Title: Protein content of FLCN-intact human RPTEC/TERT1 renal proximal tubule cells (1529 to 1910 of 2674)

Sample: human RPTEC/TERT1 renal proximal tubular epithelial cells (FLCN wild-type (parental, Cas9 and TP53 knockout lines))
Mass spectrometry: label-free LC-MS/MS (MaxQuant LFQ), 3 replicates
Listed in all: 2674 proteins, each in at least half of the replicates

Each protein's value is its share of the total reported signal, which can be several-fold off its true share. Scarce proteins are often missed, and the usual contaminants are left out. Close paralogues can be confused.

Neutral amino acid transporter B(0) (SLC1A5): 38 ppm
Muscleblind-like protein 1 (MBNL1/MBNL3): 38 ppm
Charged multivesicular body protein 4b (CHMP4B): 38 ppm, seen in 2 of 3
Polymerase delta-interacting protein 3 (POLDIP3): 37 ppm
Cytochrome b5 (CYB5A): 37 ppm, seen in 2 of 3
Dynein light chain Tctex-type 1 (DYNLT1): 37 ppm
Endothelin-converting enzyme 1 (ECE1): 37 ppm
Sorting nexin-5 (SNX5): 37 ppm
Tissue alpha-L-fucosidase (FUCA1): 37 ppm
Tubulin-specific chaperone D (TBCD): 37 ppm
Endoribonuclease LACTB2 (LACTB2): 37 ppm
Luc7-like protein 3 (LUC7L3): 37 ppm
Thymidylate synthase (TYMS): 37 ppm
Mini-chromosome maintenance complex-binding protein (MCMBP): 37 ppm
Ester hydrolase C11orf54 (C11orf54): 37 ppm
CYFIP-related Rac1 interactor B (CYRIB): 37 ppm
Low molecular weight phosphotyrosine protein phosphatase (ACP1): 37 ppm
Ras GTPase-activating-like protein IQGAP3 (IQGAP3): 37 ppm
Acyl-CoA-binding protein (DBI): 37 ppm
Probable cytosolic iron-sulfur protein assembly protein CIAO1 (CIAO1): 37 ppm
Deoxynucleoside triphosphate triphosphohydrolase SAMHD1 (SAMHD1): 37 ppm
Probable rRNA-processing protein EBP2 (EBNA1BP2): 37 ppm
TRIO and F-actin-binding protein (TRIOBP): 37 ppm
UBX domain-containing protein 1 (UBXN1): 37 ppm
Golgin subfamily A member 4 (GOLGA4): 37 ppm, seen in 2 of 3
Thioredoxin-related transmembrane protein 1 (TMX1): 36 ppm
Transformer-2 protein homolog alpha (TRA2A): 36 ppm
Isocitrate dehydrogenase [NAD] subunit alpha, mitochondrial (IDH3A): 36 ppm
Developmentally-regulated GTP-binding protein 1 (DRG1): 36 ppm
Hydroxyacyl-coenzyme A dehydrogenase, mitochondrial (HADH): 36 ppm
Plasma membrane calcium-transporting ATPase 1 (ATP2B1/ATP2B3): 36 ppm
2',5'-phosphodiesterase 12 (PDE12): 36 ppm
Focal adhesion kinase 1 (PTK2): 36 ppm
U4/U6.U5 tri-snRNP-associated protein 1 (SART1): 36 ppm
Serine/threonine-protein phosphatase 6 regulatory subunit 3 (PPP6R3): 36 ppm
Peptidyl-prolyl cis-trans isomerase H (PPIH): 36 ppm
Serine/arginine-rich splicing factor 11 (SRSF11): 36 ppm
Exocyst complex component 4 (EXOC4): 36 ppm
Thymidine kinase, cytosolic (TK1): 36 ppm
Ragulator complex protein LAMTOR3 (LAMTOR3): 36 ppm
HBS1-like protein (HBS1L): 36 ppm
AMP deaminase 2 (AMPD2): 36 ppm
Rho-related GTP-binding protein RhoG (RHOG): 36 ppm
Branched-chain-amino-acid aminotransferase, mitochondrial (BCAT2): 36 ppm
Core-binding factor subunit beta (CBFB): 36 ppm
Condensin complex subunit 3 (NCAPG): 36 ppm
Small acidic protein (SMAP): 36 ppm, seen in 2 of 3
Tyrosine-protein kinase receptor UFO (AXL): 36 ppm
Enoyl-CoA delta isomerase 1, mitochondrial (ECI1): 35 ppm
Mitochondrial import inner membrane translocase subunit Tim9 (TIMM9): 35 ppm
Partitioning defective 3 homolog (PARD3): 35 ppm
Lysosomal alpha-glucosidase (GAA): 35 ppm
Synaptophysin-like protein 1 (SYPL1): 35 ppm
NADH dehydrogenase [ubiquinone] 1 beta subcomplex subunit 10 (NDUFB10): 35 ppm
Dynactin subunit 3 (DCTN3): 35 ppm
Splicing factor 3B subunit 4 (SF3B4): 35 ppm
Ribosome biogenesis protein WDR12 (WDR12): 35 ppm
Synaptosomal-associated protein 29 (SNAP29): 35 ppm
RNA-binding protein FXR2 (FXR2): 35 ppm
Ras-related protein R-Ras2 (RRAS2): 35 ppm
Large ribosomal subunit protein uL15m (MRPL15): 35 ppm
V-type proton ATPase subunit d 1 (ATP6V0D1): 35 ppm
Rab11 family-interacting protein 1 (RAB11FIP1): 35 ppm
N-terminal Xaa-Pro-Lys N-methyltransferase 1 (NTMT1): 35 ppm
Ubiquitin-like-conjugating enzyme ATG3 (ATG3): 35 ppm
Pre-mRNA-processing factor 6 (PRPF6): 35 ppm
B-cell lymphoma/leukemia 10 (BCL10): 35 ppm
Ragulator complex protein LAMTOR5 (LAMTOR5): 35 ppm, seen in 2 of 3
Ubiquitin-fold modifier 1 (UFM1): 35 ppm, seen in 2 of 3
Ubiquitin-like domain-containing CTD phosphatase 1 (UBLCP1): 35 ppm
Serine/threonine-protein kinase VRK1 (VRK1): 34 ppm
Aspartyl/asparaginyl beta-hydroxylase (ASPH): 34 ppm
DNA-directed RNA polymerases I and III subunit RPAC1 (POLR1C): 34 ppm
Protein MEMO1 (MEMO1): 34 ppm
Beta-centractin (ACTR1B): 34 ppm
Ragulator complex protein LAMTOR1 (LAMTOR1): 34 ppm
Cleavage stimulation factor subunit 2 (CSTF2): 34 ppm
NEDD8-activating enzyme E1 catalytic subunit (UBA3): 34 ppm
Condensin complex subunit 2 (NCAPH): 34 ppm
CDKN2A-interacting protein (CDKN2AIP): 34 ppm
DnaJ homolog subfamily C member 13 (DNAJC13): 34 ppm
Protein NipSnap homolog 2 (NIPSNAP2): 34 ppm
Neurolysin, mitochondrial (NLN): 34 ppm
Collagen alpha-1(XVIII) chain (COL18A1): 34 ppm
MOB kinase activator 1A (MOB1A): 34 ppm
L-aminoadipate-semialdehyde dehydrogenase-phosphopantetheinyl transferase (AASDHPPT): 34 ppm
GTPase NRas (NRAS/HRAS): 34 ppm
Cytochrome b-c1 complex subunit 6, mitochondrial (UQCRH/UQCRHL): 34 ppm
UDP-N-acetylglucosamine--peptide N-acetylglucosaminyltransferase 110 kDa subunit (OGT): 34 ppm
Protein NOXP20 (FAM114A1): 34 ppm
N-acetylgalactosaminyltransferase 7 (GALNT7): 33 ppm
Dehydrogenase/reductase SDR family member 6 (BDH2): 33 ppm
Golgi reassembly-stacking protein 2 (GORASP2): 33 ppm
Pyrroline-5-carboxylate reductase 2 (PYCR2): 33 ppm
Phosphoenolpyruvate carboxykinase [GTP], mitochondrial (PCK2/PCK1): 33 ppm
Non-histone chromosomal protein HMG-14 (HMGN1): 33 ppm
Putative phospholipase B-like 2 (PLBD2): 33 ppm
Malectin (MLEC): 33 ppm
GMP reductase 2 (GMPR2): 33 ppm
Protein disulfide-isomerase TMX3 (TMX3): 33 ppm
TBC1 domain family member 2A (TBC1D2): 33 ppm
Hydroxymethylglutaryl-CoA lyase, mitochondrial (HMGCL): 33 ppm
Inosine triphosphate pyrophosphatase (ITPA): 33 ppm
Complex I assembly factor ACAD9, mitochondrial (ACAD9): 33 ppm
WD repeat and HMG-box DNA-binding protein 1 (WDHD1): 33 ppm
Exportin-7 (XPO7): 33 ppm
Serum paraoxonase/arylesterase 2 (PON2): 33 ppm
Cullin-3 (CUL3): 32 ppm
Mothers against decapentaplegic homolog 2 (SMAD2): 32 ppm
Cathepsin S (CTSS): 32 ppm
Ras-related C3 botulinum toxin substrate 2 (RAC2): 32 ppm, seen in 2 of 3
Ras-related protein Rab-18 (RAB18): 32 ppm
COP9 signalosome complex subunit 3 (COPS3): 32 ppm
V-type proton ATPase subunit C 1 (ATP6V1C1): 32 ppm
Gamma-adducin (ADD3): 32 ppm
Emerin (EMD): 32 ppm
STE20-like serine/threonine-protein kinase (SLK): 32 ppm
Acireductone dioxygenase (ADI1): 32 ppm
Transducin beta-like protein 3 (TBL3): 32 ppm
Cdc42-interacting protein 4 (TRIP10): 32 ppm
ADP-ribosylation factor-like protein 1 (ARL1): 32 ppm
ADP-ribosylation factor-like protein 8B (ARL8B): 32 ppm, seen in 2 of 3
Nuclear receptor-binding protein (NRBP1): 32 ppm
Protein HEXIM1 (HEXIM1): 32 ppm
Aspartate--tRNA ligase, mitochondrial (DARS2): 32 ppm
Vacuolar protein sorting-associated protein 4A (VPS4A): 32 ppm
Isovaleryl-CoA dehydrogenase, mitochondrial (IVD): 32 ppm
SNW domain-containing protein 1 (SNW1): 32 ppm
Gem-associated protein 5 (GEMIN5): 32 ppm
Gamma-soluble NSF attachment protein (NAPG): 32 ppm
Sorting nexin-12 (SNX12): 32 ppm
Mitochondrial import receptor subunit TOM40 homolog (TOMM40): 32 ppm
Cadherin-13 (CDH13): 32 ppm
Enoyl-CoA delta isomerase 2 (ECI2): 32 ppm
2',3'-cyclic-nucleotide 3'-phosphodiesterase (CNP): 31 ppm
Acyl carrier protein, mitochondrial (NDUFAB1): 31 ppm
U3 small nucleolar RNA-interacting protein 2 (RRP9): 31 ppm
Proteasomal ubiquitin receptor ADRM1 (ADRM1): 31 ppm
Small ribosomal subunit protein mS40 (MRPS18B): 31 ppm
tRNA methyltransferase 10 homolog C (TRMT10C): 31 ppm
Leucine-rich repeat-containing protein 40 (LRRC40): 31 ppm
Endophilin-B2 (SH3GLB2): 31 ppm
Ethylmalonyl-CoA decarboxylase (ECHDC1): 31 ppm
NudC domain-containing protein 3 (NUDCD3): 31 ppm
Serine/threonine-protein kinase MRCK beta (CDC42BPB/CDC42BPA): 31 ppm
U6 snRNA-associated Sm-like protein LSm4 (LSM4): 31 ppm
Hsp70-binding protein 1 (HSPBP1): 31 ppm
Putative hydrolase DDAH2 (DDAH2): 31 ppm
ADP-ribosylation factor GTPase-activating protein 3 (ARFGAP3): 31 ppm
Proteasome assembly chaperone 1 (PSMG1): 31 ppm
Nucleoplasmin-3 (NPM3): 31 ppm
Ribosomal protein S6 kinase alpha-3 (RPS6KA3/RPS6KA6): 31 ppm
Ephrin type-B receptor 2 (EPHB2/EPHB1): 30 ppm
Mitochondrial-processing peptidase subunit beta (PMPCB): 30 ppm
Ubiquitin recognition factor in ER-associated degradation protein 1 (UFD1): 30 ppm
Glia maturation factor beta (GMFB/GMFG): 30 ppm
Prenylcysteine oxidase 1 (PCYOX1): 30 ppm
Serine/arginine-rich splicing factor 5 (SRSF5): 30 ppm
ATP-binding cassette sub-family D member 3 (ABCD3): 30 ppm
Prolyl endopeptidase (PREP): 30 ppm
Coiled-coil domain-containing protein 124 (CCDC124): 30 ppm
Glycerol-3-phosphate phosphatase (PGP): 30 ppm
Transcription factor BTF3 homolog 4 (BTF3L4): 30 ppm, seen in 2 of 3
Kinetochore protein NDC80 homolog (NDC80): 30 ppm
ATP-dependent 6-phosphofructokinase, muscle type (PFKM): 30 ppm
Isocitrate dehydrogenase [NAD] subunit beta, mitochondrial (IDH3B): 30 ppm
Hydroxymethylglutaryl-CoA synthase, cytoplasmic (HMGCS1/HMGCS2): 30 ppm, seen in 2 of 3
Integrin alpha-6 (ITGA6): 30 ppm
Ras-related protein Rab-34 (RAB34): 30 ppm
Chromobox protein homolog 1 (CBX1): 30 ppm
Protein kinase C iota type (PRKCI): 30 ppm
Probable E3 ubiquitin-protein ligase HERC4 (HERC4): 30 ppm
Telomerase RNA component interacting RNase (TRIR): 30 ppm
Pyridoxal phosphate homeostasis protein (PLPBP): 30 ppm
Serine/threonine-protein kinase N2 (PKN2): 30 ppm
Deoxycytidine kinase (DCK): 30 ppm
Lipopolysaccharide-responsive and beige-like anchor protein (LRBA/NBEA): 30 ppm
V-type proton ATPase subunit H (ATP6V1H): 29 ppm
OCIA domain-containing protein 1 (OCIAD1): 29 ppm
FMR1-interacting protein NUFIP2 (NUFIP2): 29 ppm
Zinc finger CCCH domain-containing protein 14 (ZC3H14): 29 ppm
Nucleoporin Nup37 (NUP37): 29 ppm
Protein transport protein Sec61 subunit alpha isoform 1 (SEC61A1/SEC61A2): 29 ppm
Beta-catenin-like protein 1 (CTNNBL1): 29 ppm
Coiled-coil domain-containing protein 50 (CCDC50): 29 ppm
Protein lin-7 homolog C (LIN7C/LIN7A/LIN7B): 29 ppm, seen in 2 of 3
KIF-binding protein (KIFBP): 29 ppm
Glycogen synthase kinase-3 beta (GSK3B): 29 ppm
Guanine nucleotide-binding protein subunit alpha-11 (GNA11/GNA14): 29 ppm
Galactokinase (GALK1): 29 ppm
Calcium/calmodulin-dependent protein kinase type II subunit delta (CAMK2D): 29 ppm
mRNA export factor RAE1 (RAE1): 29 ppm
Rho GTPase-activating protein 18 (ARHGAP18): 29 ppm
Guanine nucleotide exchange factor VAV2 (VAV2): 29 ppm
Vinexin (SORBS3): 29 ppm
Nucleoporin NUP35 (NUP35): 29 ppm
DNA mismatch repair protein Msh6 (MSH6): 29 ppm
Rab-like protein 6 (RABL6): 29 ppm
Flotillin-2 (FLOT2): 29 ppm
Acetyl-CoA carboxylase 1 (ACACA/ACACB): 29 ppm
Chromatin target of PRMT1 protein (CHTOP): 29 ppm
KN motif and ankyrin repeat domain-containing protein 2 (KANK2): 28 ppm
Tyrosine-protein phosphatase non-receptor type 14 (PTPN14): 28 ppm
Secretory carrier-associated membrane protein 3 (SCAMP3): 28 ppm
3-hydroxyisobutyrate dehydrogenase, mitochondrial (HIBADH): 28 ppm
Liprin-beta-1 (PPFIBP1/PPFIBP2): 28 ppm
5'-nucleotidase domain-containing protein 1 (NT5DC1): 28 ppm
Splicing factor 45 (RBM17): 28 ppm
Signal recognition particle receptor subunit alpha (SRPRA): 28 ppm
Ras-related protein Ral-A (RALA): 28 ppm
RRP12-like protein (RRP12): 28 ppm
ADP-ribose pyrophosphatase, mitochondrial (NUDT9): 28 ppm
Dynactin subunit 4 (DCTN4): 28 ppm
H/ACA ribonucleoprotein complex subunit 1 (GAR1): 28 ppm
Casein kinase II subunit alpha' (CSNK2A2): 28 ppm
Inactive C-alpha-formylglycine-generating enzyme 2 (SUMF2): 28 ppm
WD repeat-containing protein 43 (WDR43): 28 ppm
Alpha-ketoglutarate dehydrogenase component 4 (KGD4): 28 ppm
GTP:AMP phosphotransferase AK3, mitochondrial (AK3): 28 ppm, seen in 2 of 3
Protein FAM3C (FAM3C): 28 ppm
Actin nucleation-promoting factor WASL (WASL): 28 ppm
Dynamin-like GTPase OPA1, mitochondrial (OPA1): 28 ppm
Protein transport protein Sec16A (SEC16A): 28 ppm
Dystonin (DST): 28 ppm
Endophilin-B1 (SH3GLB1): 28 ppm, seen in 2 of 3
Ras-related protein R-Ras (RRAS): 27 ppm
Epidermal growth factor receptor substrate 15 (EPS15): 27 ppm
Glutamate--cysteine ligase regulatory subunit (GCLM): 27 ppm
Tyrosine-protein phosphatase non-receptor type 12 (PTPN12): 27 ppm
Phosphopantothenate--cysteine ligase (PPCS): 27 ppm
Cleavage and polyadenylation specificity factor subunit 3 (CPSF3): 27 ppm
LRP chaperone MESD (MESD): 27 ppm
Nuclear pore complex protein Nup107 (NUP107): 27 ppm
Signal recognition particle receptor subunit beta (SRPRB): 27 ppm
Acid ceramidase (ASAH1): 27 ppm
E3 ubiquitin-protein ligase CHIP (STUB1): 27 ppm
Translation initiation factor eIF2B subunit beta (EIF2B2): 27 ppm
NADH dehydrogenase [ubiquinone] iron-sulfur protein 5 (NDUFS5): 27 ppm
Heat shock factor-binding protein 1 (HSBP1): 27 ppm, seen in 2 of 3
RNA-binding protein with serine-rich domain 1 (RNPS1): 27 ppm, seen in 2 of 3
Methylcrotonoyl-CoA carboxylase beta chain, mitochondrial (MCCC2): 27 ppm
DCC-interacting protein 13-beta (APPL2): 27 ppm
Clathrin interactor 1 (CLINT1): 27 ppm, seen in 2 of 3
Poliovirus receptor (PVR): 27 ppm
Nucleoporin SEH1 (SEH1L): 26 ppm
Small ribosomal subunit protein mS22 (MRPS22): 26 ppm
Paired box protein Pax-8 (PAX8/PAX5): 26 ppm
Syntaxin-binding protein 2 (STXBP2): 26 ppm
LIM domain only protein 7 (LMO7): 26 ppm
Histamine N-methyltransferase (HNMT): 26 ppm, seen in 2 of 3
Interferon-inducible double-stranded RNA-dependent protein kinase activator A (PRKRA): 26 ppm
Ras-related protein Rab-1B (RAB1B/RAB1C/RAB15): 26 ppm, seen in 2 of 3
Proteasome subunit beta type-9 (PSMB9): 26 ppm
ATP-dependent DNA/RNA helicase DHX36 (DHX36): 26 ppm
Striatin-3 (STRN3): 26 ppm
Kinetochore protein Spc24 (SPC24): 26 ppm
Tricarboxylate transport protein, mitochondrial (SLC25A1): 26 ppm
Thiosulfate sulfurtransferase (TST): 26 ppm
Hydroxysteroid dehydrogenase-like protein 2 (HSDL2): 26 ppm
Tripartite motif-containing protein 16 (TRIM16/TRIM16L): 26 ppm, seen in 2 of 3
Epithelial cell adhesion molecule (EPCAM): 26 ppm, seen in 2 of 3
E3 ubiquitin-protein ligase BRE1B (RNF40): 26 ppm
Mitochondrial import inner membrane translocase subunit TIM50 (TIMM50): 26 ppm
Peripheral plasma membrane protein CASK (CASK): 26 ppm
Zinc finger RNA-binding protein (ZFR): 26 ppm
Dolichyl-diphosphooligosaccharide--protein glycosyltransferase subunit DAD1 (DAD1): 26 ppm
14 kDa phosphohistidine phosphatase (PHPT1): 26 ppm, seen in 2 of 3
Membrane-associated progesterone receptor component 1 (PGRMC1): 25 ppm
Serine/threonine-protein phosphatase 4 regulatory subunit 2 (PPP4R2): 25 ppm
Cytochrome b-c1 complex subunit 8 (UQCRQ): 25 ppm
Serine/threonine-protein phosphatase 4 regulatory subunit 1 (PPP4R1): 25 ppm
Large ribosomal subunit protein uL1m (MRPL1): 25 ppm
Cytosolic iron-sulfur assembly component 2B (CIAO2B): 25 ppm
DNA-directed RNA polymerase II subunit RPB3 (POLR2C): 25 ppm
Large ribosomal subunit protein mL39 (MRPL39): 25 ppm
NHL repeat-containing protein 2 (NHLRC2): 25 ppm
ATP-dependent clpX-like chaperone, mitochondrial (CLPX): 25 ppm
5'-AMP-activated protein kinase catalytic subunit alpha-1 (PRKAA1): 25 ppm
Transforming acidic coiled-coil-containing protein 1 (TACC1): 25 ppm
Rabankyrin-5 (ANKFY1): 25 ppm
Epidermal growth factor receptor substrate 15-like 1 (EPS15L1): 25 ppm
Ubiquitin carboxyl-terminal hydrolase 47 (USP47): 25 ppm
Hexokinase-2 (HK2): 25 ppm
Regulation of nuclear pre-mRNA domain-containing protein 1B (RPRD1B): 25 ppm
Serine/threonine-protein phosphatase 6 catalytic subunit (PPP6C): 25 ppm
Argininosuccinate lyase (ASL): 25 ppm
V-type proton ATPase subunit F (ATP6V1F): 25 ppm
Pyridoxal-dependent decarboxylase domain-containing protein 1 (PDXDC1/PDXDC2P): 25 ppm
Sister chromatid cohesion protein PDS5 homolog A (PDS5A/PDS5B): 25 ppm
Cullin-2 (CUL2): 25 ppm
NADH dehydrogenase [ubiquinone] iron-sulfur protein 6, mitochondrial (NDUFS6): 25 ppm
Protein FAM136A (FAM136A): 25 ppm
Pre-mRNA-splicing factor SPF27 (BCAS2): 25 ppm
Ribonucleoprotein PTB-binding 1 (RAVER1): 25 ppm
Lanosterol synthase (LSS): 25 ppm, seen in 2 of 3
Small ribosomal subunit protein mS23 (MRPS23): 25 ppm
Melanoma-associated antigen D2 (MAGED2/TRO/MAGED1): 25 ppm
E3 ubiquitin-protein ligase TRIM47 (TRIM47): 24 ppm
Transcription and mRNA export factor ENY2 (ENY2): 24 ppm
MAP7 domain-containing protein 1 (MAP7D1): 24 ppm
Nuclear autoantigen Sp-100 (SP100): 24 ppm
Ras-related protein Rab-10 (RAB10): 24 ppm
Kinesin-like protein KIF11 (KIF11): 24 ppm
DNA polymerase delta catalytic subunit (POLD1): 24 ppm
Caveolae-associated protein 2 (CAVIN2): 24 ppm, seen in 2 of 3
Partner of Y14 and mago (PYM1): 24 ppm
Active breakpoint cluster region-related protein (ABR): 24 ppm
Ribose-phosphate pyrophosphokinase 1 (PRPS1): 24 ppm
Deoxyhypusine hydroxylase (DOHH): 24 ppm
FK506-binding protein 15 (FKBP15): 24 ppm
Nuclear pore complex protein Nup88 (NUP88): 24 ppm
TIP41-like protein (TIPRL): 24 ppm
1-phosphatidylinositol 4,5-bisphosphate phosphodiesterase beta-3 (PLCB3): 24 ppm
Tyrosine-protein kinase CSK (CSK/MATK): 24 ppm
DNA repair protein XRCC1 (XRCC1): 24 ppm
WW domain-binding protein 11 (WBP11): 24 ppm
Peptidyl-prolyl cis-trans isomerase E (PPIE): 24 ppm
Signal transducing adapter molecule 1 (STAM): 24 ppm
Zinc finger protein 185 (ZNF185): 24 ppm
Disintegrin and metalloproteinase domain-containing protein 9 (ADAM9): 24 ppm
Calcineurin subunit B type 1 (PPP3R1): 24 ppm
Tyrosine-protein phosphatase non-receptor type 23 (PTPN23): 24 ppm
Protein LSM14 homolog A (LSM14A): 24 ppm
Extended synaptotagmin-2 (ESYT2): 24 ppm
Leucine-rich repeat neuronal protein 4 (LRRN4): 24 ppm, seen in 2 of 3
Calcineurin B homologous protein 1 (CHP1): 24 ppm
Basement membrane-specific heparan sulfate proteoglycan core protein (HSPG2): 24 ppm
Adenylyl cyclase-associated protein 2 (CAP2): 24 ppm
Queuosine 5'-phosphate N-glycosylase/hydrolase (QNG1): 23 ppm
Nucleoporin p54 (NUP54): 23 ppm
ATP-dependent RNA helicase DDX50 (DDX50): 23 ppm
FERM, ARHGEF and pleckstrin domain-containing protein 1 (FARP1): 23 ppm
Mitochondrial fission 1 protein (FIS1): 23 ppm
Splicing factor 3B subunit 6 (SF3B6): 23 ppm, seen in 2 of 3
Exosome complex component RRP41 (EXOSC4): 23 ppm
Retinoblastoma-associated protein (RB1): 23 ppm
Sterol O-acyltransferase 1 (SOAT1): 23 ppm
Protein transport protein Sec23B (SEC23B): 23 ppm
Serpin B8 (SERPINB8): 23 ppm
Glutamate-rich WD repeat-containing protein 1 (GRWD1): 23 ppm, seen in 2 of 3
A-kinase anchor protein 13 (AKAP13): 23 ppm
Lysosomal alpha-mannosidase (MAN2B1): 23 ppm
PITH domain-containing protein 1 (PITHD1): 23 ppm
TBC1 domain family member 15 (TBC1D15): 23 ppm
mRNA cap guanine-N(7) methyltransferase (RNMT): 23 ppm
Rho guanine nucleotide exchange factor 1 (ARHGEF1): 23 ppm
Putative RNA-binding protein Luc7-like 1 (LUC7L): 23 ppm
NADH dehydrogenase [ubiquinone] 1 alpha subcomplex subunit 12 (NDUFA12): 23 ppm
Protein ZNRD2 (ZNRD2): 23 ppm
Cleavage and polyadenylation specificity factor subunit 7 (CPSF7): 23 ppm
Exosome complex exonuclease RRP44 (DIS3): 23 ppm
Signal recognition particle subunit SRP54 (SRP54): 23 ppm
Choline-phosphate cytidylyltransferase A (PCYT1A/PCYT1B): 23 ppm
Zinc finger CCCH domain-containing protein 18 (ZC3H18): 23 ppm
Galectin-3-binding protein (LGALS3BP): 23 ppm
Astrocytic phosphoprotein PEA-15 (PEA15): 23 ppm
Protein dpy-30 homolog (DPY30): 23 ppm
CCAAT/enhancer-binding protein zeta (CEBPZ): 23 ppm
Deaminated glutathione amidase (NIT1): 23 ppm
CLIP-associating protein 1 (CLASP1): 23 ppm
Probable ATP-dependent RNA helicase DDX47 (DDX47): 23 ppm
UV excision repair protein RAD23 homolog A (RAD23A): 23 ppm, seen in 2 of 3
Costars family protein ABRACL (ABRACL): 23 ppm
Pyrroline-5-carboxylate reductase 3 (PYCR3): 22 ppm
Overexpressed in colon carcinoma 1 protein (OCC1): 22 ppm
Transcriptional activator protein Pur-alpha (PURA): 22 ppm
Large ribosomal subunit protein uL13m (MRPL13): 22 ppm
Four and a half LIM domains protein 1 (FHL1): 22 ppm, seen in 2 of 3
Ras GTPase-activating protein 1 (RASA1): 22 ppm
Spectrin beta chain, non-erythrocytic 2 (SPTBN2): 22 ppm
Large ribosomal subunit protein mL37 (MRPL37): 22 ppm
Intermembrane lipid transfer protein VPS13C (VPS13C): 22 ppm, seen in 2 of 3
WD repeat-containing protein 36 (WDR36): 22 ppm
Syntaxin-12 (STX12): 22 ppm
Protein farnesyltransferase/geranylgeranyltransferase type-1 subunit alpha (FNTA): 22 ppm
Plasminogen receptor (KT) (PLGRKT): 22 ppm
Serine/threonine-protein phosphatase PP1-gamma catalytic subunit (PPP1CC): 22 ppm
Homogentisate 1,2-dioxygenase (HGD): 22 ppm
Deoxyhypusine synthase (DHPS): 22 ppm, seen in 2 of 3
Transcriptional repressor protein YY1 (YY1/YY2): 22 ppm
Selenide, water dikinase 1 (SEPHS1): 22 ppm
Translation initiation factor eIF2B subunit gamma (EIF2B3): 22 ppm